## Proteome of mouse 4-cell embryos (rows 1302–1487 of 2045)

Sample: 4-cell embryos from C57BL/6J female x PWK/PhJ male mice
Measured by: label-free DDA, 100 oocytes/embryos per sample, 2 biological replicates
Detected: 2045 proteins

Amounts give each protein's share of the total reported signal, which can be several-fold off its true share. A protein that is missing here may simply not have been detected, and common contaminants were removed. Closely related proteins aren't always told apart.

Gene name,Description,Abundance (ppm),Detected in
Ubl4a,Ubiquitin-like protein 4A,24,2/2
Ptgis,Prostacyclin synthase,24,2/2
Pak2,Serine/threonine-protein kinase PAK 2,24,1/2
Ap3d1,AP-3 complex subunit delta-1,24,2/2
Dnajc11,DnaJ homolog subfamily C member 11,24,2/2
Nme1,Nucleoside diphosphate kinase A,24,1/2
Dnajc5,DnaJ homolog subfamily C member 5,24,2/2
Eif2a,Eukaryotic translation initiation factor 2A,24,2/2
Pgm2,Phosphopentomutase,24,1/2
Npl,N-acetylneuraminate lyase,24,2/2
Rmdn1,Regulator of microtubule dynamics protein 1,24,2/2
Cd2ap,CD2-associated protein,24,2/2
Tpm3,Tropomyosin alpha-3 chain,23,2/2
Calb1,Calbindin,23,1/2
Aprt,Adenine phosphoribosyltransferase,23,1/2
Ubqln2,Ubiquilin-2,23,2/2
Ufm1,Ubiquitin-fold modifier 1,23,1/2
Hacd3,Very-long-chain (3R)-3-hydroxyacyl-CoA dehydratase 3,23,2/2
Clpp,"ATP-dependent Clp protease proteolytic subunit, mitochondrial",23,2/2
Rpl10/Rpl10l,Large ribosomal subunit protein uL16,23,1/2
Rnh1,Ribonuclease inhibitor,23,1/2
Zp1,Zona pellucida sperm-binding protein 1,23,1/2
Nrbp1,Nuclear receptor-binding protein,23,2/2
Rpl13,Large ribosomal subunit protein eL13,23,1/2
Septin7,Septin-7,23,2/2
Rpl26,Large ribosomal subunit protein uL24,23,1/2
Sord,Sorbitol dehydrogenase,23,1/2
Kif14,Kinesin-like protein KIF14,23,2/2
Rbmxl1/Rbmx,"RNA binding motif protein, X-linked-like-1",23,1/2
Amacr,Alpha-methylacyl-CoA racemase,23,2/2
Abcb7,"Iron-sulfur clusters transporter ABCB7, mitochondrial",23,2/2
Mtx1,Metaxin-1,23,2/2
Kif2c,Kinesin-like protein KIF2C,22,2/2
Map1lc3b,Microtubule-associated protein 1 light chain 3 beta,22,1/2
Kntc1,Kinetochore-associated protein 1,22,2/2
Prkag1,5'-AMP-activated protein kinase subunit gamma-1,22,2/2
Sec61b,Protein transport protein Sec61 subunit beta,22,1/2
Rpl21,Large ribosomal subunit protein eL21,22,2/2
Mospd1,Motile sperm domain-containing protein 1,22,2/2
Uqcc1,Ubiquinol-cytochrome c reductase complex assembly factor 1,22,2/2
Ykt6,Synaptobrevin homolog YKT6,22,2/2
Rpl30,Large ribosomal subunit protein eL30,22,1/2
Rae1,mRNA export factor,22,1/2
Actr1b,Beta-centractin,22,2/2
Pafah1b2,Platelet-activating factor acetylhydrolase IB subunit alpha2,22,1/2
Cnot3,CCR4-NOT transcription complex subunit 3,22,2/2
Nme2,Nucleoside diphosphate kinase B,21,1/2
Cox6c,Cytochrome c oxidase subunit 6C,21,1/2
Atxn2l,Ataxin-2-like protein,21,2/2
Acbd5,Acyl-CoA-binding domain-containing protein 5,21,2/2
Thumpd1,THUMP domain-containing protein 1,21,2/2
Ociad1,OCIA domain-containing protein 1,21,1/2
Smc2,Structural maintenance of chromosomes protein 2,21,2/2
Efl1,Elongation factor-like GTPase 1,21,2/2
Msh6,DNA mismatch repair protein Msh6,21,2/2
Wwc2,Protein WWC2,21,2/2
Khdc1a,KH homology domain-containing protein 1A,21,1/2
Mff,Mitochondrial fission factor,21,2/2
Paip2b,Polyadenylate-binding protein-interacting protein 2B,21,2/2
Rraga/Rragb,Ras-related GTP-binding protein A,21,1/2
Hat1,Histone acetyltransferase type B catalytic subunit,21,1/2
Ppa2,"Inorganic pyrophosphatase 2, mitochondrial",21,2/2
Magoh/Magohb,Protein mago nashi homolog,21,2/2
Gale,UDP-glucose 4-epimerase,21,2/2
Zwilch,Protein zwilch homolog,20,2/2
RtcA,RNA 3'-terminal phosphate cyclase,20,1/2
Pitpnb,Phosphatidylinositol transfer protein beta isoform,20,1/2
Tsnax,Translin-associated protein X,20,2/2
Plk1,Serine/threonine-protein kinase PLK1,20,2/2
Trnt1,"CCA tRNA nucleotidyltransferase 1, mitochondrial",20,2/2
Gsta1/Gsta2,Glutathione S-transferase A1,20,1/2
Rps6ka3,Ribosomal protein S6 kinase alpha-3,20,2/2
Hdhd2,Haloacid dehalogenase-like hydrolase domain-containing protein 2,20,1/2
Cpne1,Copine-1,20,2/2
Gstk1,Glutathione S-transferase kappa 1,20,2/2
Umps,Uridine 5'-monophosphate synthase,20,2/2
Gnpat,Dihydroxyacetone phosphate acyltransferase,20,2/2
Dpp3,Dipeptidyl peptidase 3,20,1/2
Dpm1,Dolichol-phosphate mannosyltransferase subunit 1,20,2/2
Uqcrh,"Cytochrome b-c1 complex subunit 6, mitochondrial",20,1/2
Yap1,Transcriptional coactivator YAP1,20,2/2
Exoc1,Exocyst complex component 1,19,2/2
Kpna7,Importin subunit alpha-8,19,1/2
Uqcrq,Cytochrome b-c1 complex subunit 8,19,2/2
Ndufaf7,"Protein arginine methyltransferase NDUFAF7, mitochondrial",19,2/2
Nudt2,Bis(5'-nucleosyl)-tetraphosphatase [asymmetrical],19,2/2
Wdr48,WD repeat-containing protein 48,19,2/2
Vcpip1,Deubiquitinating protein VCPIP1,19,2/2
Myo18a,Unconventional myosin-XVIIIa,19,2/2
Tom1l2,TOM1-like protein 2,19,2/2
Prps1/Prps2,Ribose-phosphate pyrophosphokinase 1,19,1/2
Vars1,Valine--tRNA ligase,19,2/2
Pter,N-acetyltaurine hydrolase,19,2/2
Lmnb1,Lamin-B1,19,2/2
Plat,Tissue-type plasminogen activator,19,1/2
Acad11,Acyl-CoA dehydrogenase family member 11,19,2/2
Ube2h,Ubiquitin-conjugating enzyme E2 H,19,2/2
Ppp2r2a,Serine/threonine-protein phosphatase 2A 55 kDa regulatory subunit B alpha isoform,19,2/2
Macf1,"Microtubule-actin cross-linking factor 1, isoforms 1/2/3/4",19,2/2
Hsbp1,Heat shock factor-binding protein 1,19,1/2
Fam107b,Protein FAM107B,19,2/2
Cdh1,Cadherin-1,19,2/2
Dnajb1,DnaJ homolog subfamily B member 1,19,2/2
Mcm4,DNA replication licensing factor MCM4,18,1/2
Ndufa13,NADH dehydrogenase [ubiquinone] 1 alpha subcomplex subunit 13,18,2/2
Calu,Calumenin,18,2/2
Tnks1bp1,182 kDa tankyrase-1-binding protein,18,2/2
Hdac6,Protein deacetylase HDAC6,18,2/2
Eps8,Epidermal growth factor receptor kinase substrate 8,18,2/2
Shmt2,"Serine hydroxymethyltransferase, mitochondrial",18,2/2
Acyp1,Acylphosphatase-1,18,1/2
Gspt2,Eukaryotic peptide chain release factor GTP-binding subunit ERF3B,18,1/2
Map6,Microtubule-associated protein 6,18,1/2
Itpr1,"Inositol 1,4,5-trisphosphate-gated calcium channel ITPR1",18,2/2
Ndufs7,"NADH dehydrogenase [ubiquinone] iron-sulfur protein 7, mitochondrial",18,2/2
Crabp2,Cellular retinoic acid-binding protein 2,18,2/2
Lsm8,U6 snRNA-associated Sm-like protein LSm8,18,1/2
Ddx39b,Spliceosome RNA helicase Ddx39b,18,2/2
Gnas,Guanine nucleotide-binding protein G(s) subunit alpha isoforms XLas,17,2/2
Rps24,Small ribosomal subunit protein eS24,17,1/2
Focad,Focadhesin,17,2/2
Os9,Protein OS-9,17,1/2
Uvrag,UV radiation resistance-associated protein,17,2/2
Ppp2r5c,Serine/threonine-protein phosphatase 2A 56 kDa regulatory subunit gamma isoform,17,1/2
Ube2s,Ubiquitin-conjugating enzyme E2 S,17,1/2
Oog3,Oogenesin-3,17,1/2
Mtx2,Metaxin-2,17,1/2
Nif3l1,NIF3-like protein 1,17,2/2
Ctnnd1,Catenin delta-1,17,2/2
Cox6a1,"Cytochrome c oxidase subunit 6A1, mitochondrial",17,1/2
Cyth2,Cytohesin-2,17,2/2
Bcl2l13,Bcl-2-like protein 13,17,1/2
Sf3b3,Splicing factor 3B subunit 3,17,2/2
Pex1,Peroxisomal ATPase PEX1,17,2/2
Ppip5k2,Inositol hexakisphosphate and diphosphoinositol-pentakisphosphate kinase 2,17,2/2
Sarnp,SAP domain-containing ribonucleoprotein,17,1/2
Ap1g1,AP-1 complex subunit gamma-1,17,2/2
Ap3b1,AP-3 complex subunit beta-1,17,2/2
Mtarc2,Mitochondrial amidoxime reducing component 2,17,2/2
Lmna,Prelamin-A/C,17,2/2
Eif2b1,Translation initiation factor eIF2B subunit alpha,17,2/2
Arl8a,ADP-ribosylation factor-like protein 8A,17,1/2
Nck1,SH2/SH3 adapter protein Nck1,17,2/2
Slc44a2,Choline transporter-like protein 2,17,1/2
Tdrkh,Tudor and KH domain-containing protein,16,2/2
Prodh,"Proline dehydrogenase 1, mitochondrial",16,2/2
Ndufs5,NADH dehydrogenase [ubiquinone] iron-sulfur protein 5,16,2/2
Tm9sf3,Transmembrane 9 superfamily member 3,16,1/2
Cbx1,Chromobox protein homolog 1,16,1/2
Rpl28,Large ribosomal subunit protein eL28,16,1/2
Brk1,Protein BRICK1,16,1/2
Ap2m1,AP-2 complex subunit mu,16,2/2
Ttk,Dual specificity protein kinase TTK,16,2/2
Stard13,StAR-related lipid transfer protein 13,16,2/2
Flad1,FAD synthase,16,1/2
Hnrnpa0,Heterogeneous nuclear ribonucleoprotein A0,16,1/2
Nolc1,Nucleolar and coiled-body phosphoprotein 1,16,1/2
Rfpl4a,Ret finger protein-like 4A,16,1/2
Zpr1,Zinc finger protein ZPR1,16,2/2
Epg5,Ectopic P granules protein 5 homolog,16,2/2
Khdc1b,KH homology domain-containing protein 1B,16,1/2
Ddx39a,ATP-dependent RNA helicase DDX39A,16,1/2
Mrrf,"Ribosome-recycling factor, mitochondrial",16,2/2
Pdk3,"[Pyruvate dehydrogenase (acetyl-transferring)] kinase isozyme 3, mitochondrial",16,2/2
Timm9,Mitochondrial import inner membrane translocase subunit Tim9,16,1/2
Fam98a,Protein FAM98A,16,1/2
Hprt1,Hypoxanthine-guanine phosphoribosyltransferase,16,1/2
Pole4,DNA polymerase epsilon subunit 4,16,1/2
Lsm7,U6 snRNA-associated Sm-like protein LSm7,16,1/2
Rb1cc1,RB1-inducible coiled-coil protein 1,16,2/2
Rps5,Small ribosomal subunit protein uS7,15,1/2
Anp32e,Acidic leucine-rich nuclear phosphoprotein 32 family member E,15,1/2
Pnp,Purine nucleoside phosphorylase,15,1/2
Abce1,ATP-binding cassette sub-family E member 1,15,2/2
Hm13,Signal peptide peptidase,15,1/2
Abcf2,ATP-binding cassette sub-family F member 2,15,2/2
Pithd1,PITH domain-containing protein 1,15,1/2
Eif2b4,Translation initiation factor eIF2B subunit delta,15,2/2
Mcm5,DNA replication licensing factor MCM5,15,1/2
Odf2,Outer dense fiber protein 2,15,2/2
Echdc1,Ethylmalonyl-CoA decarboxylase,15,1/2
Ctsl,Procathepsin L,15,1/2
Acsf2,"Medium-chain acyl-CoA ligase ACSF2, mitochondrial",15,2/2
Pan2,PAN2-PAN3 deadenylation complex catalytic subunit Pan2,15,2/2
Dpy30,Protein dpy-30 homolog,15,1/2
Sel1l,Protein sel-1 homolog 1,15,1/2